PI 18:0_18:0

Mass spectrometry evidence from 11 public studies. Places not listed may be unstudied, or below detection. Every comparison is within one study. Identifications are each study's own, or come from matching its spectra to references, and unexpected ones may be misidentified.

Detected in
* liver (Mus musculus); 2 studies
* K562 cells (Homo sapiens); 1 study
* blood plasma (Homo sapiens); 1 study
* hippocampus (Homo sapiens); 1 study
* MIA PaCa-2 cells (Homo sapiens); 1 study
* RCC4 cells (Homo sapiens); 1 study
* glioblastoma stem cells (Homo sapiens); 1 study
* testis (Mus musculus); 1 study
* CD8+ T cells (Mus musculus); 1 study
* spleen (Myotis lucifugus); 1 study
* spleen (Myotis lucifugus with Pseudogymnoascus destructans); 1 study

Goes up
* CMPD1 (25 µM, 14 days) persister cells vs untreated parent cells, in human RKI1 patient-derived glioblastoma stem cells: 1.7x (n=3)

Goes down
* phosphoethanolamine (3 days) vs control medium, in activated OT-I CD8+ T cells from mice expanded in culture: 3.4x (n=5)
* phosphoethanolamine (5 days) vs control medium, in activated OT-I CD8+ T cells from mice expanded in culture: 2.5x (n=5)
* 1000 nM methotrexate (24 h) vs vehicle, in human K562 cells: 6.2x (n=10)